Mus musculus Tlcd1 TLC domain-containing protein 1

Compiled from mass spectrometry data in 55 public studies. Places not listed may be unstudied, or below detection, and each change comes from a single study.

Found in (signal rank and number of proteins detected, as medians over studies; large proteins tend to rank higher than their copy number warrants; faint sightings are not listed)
• subcutaneous adipose tissue — #1500 of 8700 (1 study)
• visceral adipose tissue — #1800 of 8700 (1 study)
• adipose tissue — #2400 of 6500 (1 study)
• epididymal white adipose tissue — #2600 of 6700 (2 studies, 2300 to 2900)
• brown adipose tissue — #2500 of 6000 (4 studies, 1700 to 3900)
• cerebral cortex — #2900 of 7100 (2 studies, 2800 to 2900)
• astrocytes — #3300 of 6200 (1 study)
• gonadal adipose tissue — #3400 of 6400 (1 study)
• hypothalamus — #3500 of 6700 (4 studies, 1900 to 3500)
• subcutaneous white adipose tissue — #3600 of 7100 (2 studies, 3300 to 3900)
• gonadal white adipocytes — #3800 of 7600 (1 study)
• liver — #3500 of 6300 (18 studies, middle half 2900 to 4000)
• pancreatic cancer cells — #3800 of 7100 (1 study)
• lung — #4400 of 9400 (2 studies, 4200 to 4600)
• pancreatic islets — #4300 of 8500 (2 studies, 3700 to 5000)
• cortex — #3900 of 6700 (1 study)
• kidney — #4000 of 7100 (4 studies, 4000 to 4500)
• cerebellum — #4000 of 6900 (3 studies, 1600 to 4300)
• hepatoma cells — #4500 of 8600 (1 study)
• hippocampus — #4100 of 6800 (3 studies, 3400 to 4100)
• brain — #4800 of 7400 (3 studies, 4000 to 5400)
• NIH-3T3 cells — #4600 of 6800 (1 study)
• embryonic fibroblasts — #4900 of 7300 (2 studies, 4700 to 5100)
• colon — #5900 of 9400 (2 studies)
• BV-2 cells — #5600 of 8100 (1 study)
• glomeruli — #6300 of 9700 (1 study)

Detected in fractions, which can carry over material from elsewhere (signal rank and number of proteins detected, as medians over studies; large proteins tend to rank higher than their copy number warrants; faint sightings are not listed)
• adipocytes, extracellular vesicles — #510 of 1800 (1 study)

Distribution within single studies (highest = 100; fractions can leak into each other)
• cerebellum 100, cerebral cortex 51, hippocampus 42
• fractions of 4T1 cells: motile vesicles 100, 2800 g pellet 91, blebbisomes 62, large extracellular vesicles 32, down to small extracellular vesicles 8

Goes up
• 48 h vs 0 h — mouse embryonic stem cell-derived gastruloids — 1.9× (n=3)
• 96 h vs 0 h — mouse embryonic stem cell-derived gastruloids — 1.5× (n=3)
• Foxn1 overexpression vs GFP control, both in normoxia — cultured mouse keratinocytes co-cultured with dermal fibroblasts — 3.4×
• Foxn1 overexpression vs GFP control, both in hypoxia — cultured mouse keratinocytes co-cultured with dermal fibroblasts — 2.8×
• beta-cell Vps41 knockout vs floxed control — pancreatic islets of female mice — 3.2× (n=3)
• cold (5 °C) vs thermoneutral (30 °C), 3 weeks — subcutaneous white adipose tissue of male C57BL/6J mice — 1.9× (n=5)

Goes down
• wild-type C. rodentium-attached cells (6 dpi) vs uninfected — EpCAM+ colonic epithelial cells sorted from distal colon of C57BL/6 mice — 1.8× (n=3)
• CRM12 C. rodentium-attached cells (6 dpi) vs uninfected — EpCAM+ colonic epithelial cells sorted from distal colon of C57BL/6 mice — 1.5× (n=3)
• high-fat diet vs normal chow diet — liver of mice — 1.7× (n=8)
• 4 weeks vs 1 week of age — spleen of C57BL/6J mice — 2.1× (n=10)

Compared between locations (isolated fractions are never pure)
• MoVes vs small EVs — extracellular vesicles from mouse 4T1 breast cancer cells — 14× higher (n=3)
• MoVes vs large EVs — extracellular vesicles from mouse 4T1 breast cancer cells — 2.5× higher (n=3)